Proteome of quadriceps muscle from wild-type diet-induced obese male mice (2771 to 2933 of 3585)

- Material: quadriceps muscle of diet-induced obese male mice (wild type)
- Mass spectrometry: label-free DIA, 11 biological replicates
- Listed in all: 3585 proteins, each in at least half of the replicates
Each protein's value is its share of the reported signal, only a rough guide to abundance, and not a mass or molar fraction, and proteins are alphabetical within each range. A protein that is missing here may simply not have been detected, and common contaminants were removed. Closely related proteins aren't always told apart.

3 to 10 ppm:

| gene name | description |
| --- | --- |
| 2900026A02Rik | Isoform of Q8BRV5, Tankyrase_bdg_C domain-containing protein |
| Acbd3 | Golgi resident protein GCP60 |
| Acin1 | Apoptotic chromatin condensation inducer in the nucleus |
| Adamtsl5 | ADAMTS-like 5 |
| Adck1 | AarF domain-containing protein kinase 1 |
| Adrm1 | Proteasomal ubiquitin receptor ADRM1 |
| Afm | Afamin |
| Akap12 | A-kinase anchor protein 12 |
| Akr1d1 | Aldo-keto reductase family 1 member D1 |
| Ankfy1 | Rabankyrin-5 |
| Ap3d1 | AP-3 complex subunit delta-1 |
| Arfip1 | Arfaptin-1 |
| Arhgef10l | Rho guanine nucleotide exchange factor 10-like protein |
| Arih2 | E3 ubiquitin-protein ligase ARIH2 |
| Aspa | Aspartoacylase |
| Bnip1 | Vesicle transport protein SEC20 |
| Borcs5 | BLOC-1-related complex subunit 5 |
| Cad | Multifunctional protein CAD |
| Ccdc22 | Coiled-coil domain-containing protein 22 |
| Ccdc9 | Isoform of Q8VC31, Coiled-coil domain-containing protein 9 |
| Cd163 | Scavenger receptor cysteine-rich type 1 protein M130 |
| Chd4 | Chromodomain-helicase-DNA-binding protein 4 |
| Chmp7 | Charged multivesicular body protein 7 |
| Chp1 | Calcineurin B homologous protein 1 |
| Ciao1 | Probable cytosolic iron-sulfur protein assembly protein CIAO1 |
| Copg2 | Coatomer subunit gamma-2 |
| Cops8 | COP9 signalosome complex subunit 8 |
| Coro7 | Coronin-7 |
| Cpn2 | Carboxypeptidase N subunit 2 |
| Ctsz | Cathepsin Z |
| Cuta | Protein CutA |
| Cyp51a1 | Lanosterol 14-alpha demethylase |
| Dbnl | Drebrin-like protein |
| Ddrgk1 | DDRGK domain-containing protein 1 |
| Ddx42 | ATP-dependent RNA helicase DDX42 |
| Dhrs11 | Dehydrogenase/reductase SDR family member 11 |
| Dnaja1 | DnaJ homolog subfamily A member 1 |
| Dnajc13 | J domain-containing protein |
| Dnajc2 | DnaJ homolog subfamily C member 2 |
| Dync1li2 | Cytoplasmic dynein 1 light intermediate chain 2 |
| Eea1 | Early endosome antigen 1 |
| Eftud2 | 116 kDa U5 small nuclear ribonucleoprotein component |
| Emilin1 | EMILIN-1 |
| Fastkd2 | FAST kinase domain-containing protein 2, mitochondrial |
| Fmo5 | Flavin-containing monooxygenase 5 |
| Fto | Alpha-ketoglutarate-dependent dioxygenase FTO |
| Fubp1 | Far upstream element-binding protein 1 |
| Gcat | 2-amino-3-ketobutyrate coenzyme A ligase, mitochondrial |
| Get4 | Golgi to ER traffic protein 4 homolog |
| Gpam | Glycerol-3-phosphate acyltransferase 1, mitochondrial |
| Gpr107 | Protein GPR107 |
| H3-5/H3-3a | Histone H3.3C |
| Iqsec1 | Isoform of Q8R0S2, SEC7 domain-containing protein |
| Irf3 | Interferon regulatory factor 3 |
| Irgq | Immunity-related GTPase family Q protein |
| Isoc2a | Isochorismatase domain-containing protein 2A |
| Itga1 | Integrin alpha-1 |
| Itgb5 | Integrin beta-5 |
| Khsrp | Far upstream element-binding protein 2 |
| Kif21a | Kinesin-like protein KIF21A |
| Lbr | Delta(14)-sterol reductase LBR |
| Lima1 | LIM domain and actin-binding protein 1 |
| Luc7l | Putative RNA-binding protein Luc7-like 1 |
| Lyrm4 | LYR motif-containing protein 4 |
| Macf1 | Isoform of Q9QXZ0, Microtubule-actin cross-linking factor 1 |
| Man2a2 | Alpha-mannosidase 2x |
| Map1s | Microtubule-associated protein 1S |
| Mapk8ip3 | C-Jun-amino-terminal kinase-interacting protein 3 |
| Mapkapk3 | MAP kinase-activated protein kinase 3 |
| Mapre1 | Microtubule-associated protein RP/EB family member 1 |
| Mark3 | Isoform of Q03141, Non-specific serine/threonine protein kinase |
| Matk | Megakaryocyte-associated tyrosine-protein kinase |
| Mrpl42 | Large ribosomal subunit protein mL42 |
| Naa35 | N-alpha-acetyltransferase 35, NatC auxiliary subunit |
| Nadk2 | NAD kinase 2, mitochondrial |
| Nagk | N-acetyl-D-glucosamine kinase |
| Nfia | Isoform of Q02780, Nuclear factor 1 |
| Nfib | Nuclear factor 1 B-type |
| Nln | Neurolysin, mitochondrial |
| Nsun2 | RNA cytosine C(5)-methyltransferase NSUN2 |
| Nt5c | 5'(3')-deoxyribonucleotidase, cytosolic type |
| Nubp2 | Cytosolic Fe-S cluster assembly factor NUBP2 |
| Nup160 | Nuclear pore complex protein Nup160 |
| Nup43 | Nucleoporin Nup43 |
| Opa3 | Optic atrophy 3 protein homolog |
| Osbpl6 | Isoform of Q8BXR9, Oxysterol-binding protein |
| Pacs1 | Phosphofurin acidic cluster sorting protein 1 |
| Pah | Phenylalanine-4-hydroxylase |
| Pak3 | Serine/threonine-protein kinase PAK 3 |
| Pcolce | Procollagen C-endopeptidase enhancer 1 |
| Pdlim4 | PDZ and LIM domain protein 4 |
| Pecr | Peroxisomal trans-2-enoyl-CoA reductase |
| Phgdh | D-3-phosphoglycerate dehydrogenase |
| Pi4ka | Phosphatidylinositol 4-kinase alpha |
| Pitpnb | Phosphatidylinositol transfer protein beta isoform |
| Pla2g6 | 85/88 kDa calcium-independent phospholipase A2 |
| Podxl | Podocalyxin |
| Polr2b | DNA-directed RNA polymerase II subunit RPB2 |
| Ppm1b | Isoform of P36993, Protein-serine/threonine phosphatase |
| Ppm1l | Protein phosphatase 1L |
| Prnp | Major prion protein |
| Prpsap2 | Phosphoribosyl pyrophosphate synthase-associated protein 2 |
| Prx | Periaxin |
| Psmf1 | Proteasome inhibitor PI31 subunit |
| Psmg1 | Proteasome assembly chaperone 1 |
| Ptp4a2 | Protein tyrosine phosphatase type IVA 2 |
| Pts | 6-pyruvoyl tetrahydrobiopterin synthase |
| Pus7 | Pseudouridylate synthase 7 homolog |
| Qki | KH domain-containing RNA-binding protein QKI |
| Qprt | Nicotinate-nucleotide pyrophosphorylase [carboxylating] |
| Rab3gap2 | Isoform of Q8BMG7, Rab3 GTPase-activating protein non-catalytic subunit |
| Rmnd5a | E3 ubiquitin-protein ligase RMND5A |
| Rock1 | Rho-associated protein kinase 1 |
| Rps6kb2 | Ribosomal protein S6 kinase beta-2 |
| Safb | Scaffold attachment factor B1 |
| Scn4a | Sodium channel protein type 4 subunit alpha |
| Sdhaf2 | Succinate dehydrogenase assembly factor 2, mitochondrial |
| Sec14l2 | SEC14-like protein 2 |
| Selenop | Selenoprotein P |
| Serpinb9 | SERPIN domain-containing protein |
| Serpinf2 | Alpha-2-antiplasmin |
| Sf3a3 | Splicing factor 3A subunit 3 |
| Shank3 | SH3 and multiple ankyrin repeat domains protein 3 |
| Sil1 | Nucleotide exchange factor SIL1 |
| Skt | Sickle tail protein |
| Slc25a19 | Mitochondrial thiamine pyrophosphate carrier |
| Slc25a51 | Mitochondrial nicotinamide adenine dinucleotide transporter SLC25A51 |
| Slc43a1 | Large neutral amino acids transporter small subunit 3 |
| Smpdl3b | Acid sphingomyelinase-like phosphodiesterase 3b |
| Snrnp70 | U1 small nuclear ribonucleoprotein 70 kDa |
| Snx18 | Isoform of Q91ZR2, Sorting nexin |
| Spryd7 | SPRY domain-containing protein 7 |
| Ston2 | Stonin-2 |
| Strip1 | Striatin-interacting protein 1 |
| Sts | Steryl-sulfatase |
| Sugp2 | SURP and G-patch domain-containing protein 2 |
| Supt5h | Transcription elongation factor SPT5 |
| Swap70 | Switch-associated protein 70 |
| Thoc2 | THO complex subunit 2 |
| Timm8b | Mitochondrial import inner membrane translocase subunit Tim8 B |
| Tmed7 | GOLD domain-containing protein |
| Tmem126b | Complex I assembly factor TMEM126B, mitochondrial |
| Tmem161b | Transmembrane protein 161B |
| Tmem245 | Transmembrane protein 245 |
| Tnpo1 | Transportin-1 |
| Tubgcp2 | Gamma-tubulin complex component 2 |
| Twf1 | Twinfilin-1 |
| Ube2z | Ubiquitin-conjugating enzyme E2 Z |
| Ube3b | Ubiquitin-protein ligase E3B |
| Uhrf1bp1 | Chorein_N domain-containing protein |
| Upf2 | Regulator of nonsense transcripts 2 |
| Vac14 | Protein VAC14 homolog |
| Vezf1 | Vascular endothelial zinc finger 1 |
| Vps28 | Vacuolar protein sorting-associated protein 28 homolog |
| Vps33a | Vacuolar protein sorting-associated protein 33A |
| Washc5 | WASH complex subunit 5 |
| Wdr37 | WD repeat-containing protein 37 |
| Wdr45 | WD repeat domain phosphoinositide-interacting protein 4 |
| Wnk2 | Serine/threonine-protein kinase WNK2 |
| Xpnpep3 | Xaa-Pro aminopeptidase 3 |
| Ythdf1 | YTH domain-containing family protein 1 |
| Ywhah | 14-3-3 protein eta |
| Zng1 | Zinc-regulated GTPase metalloprotein activator 1 |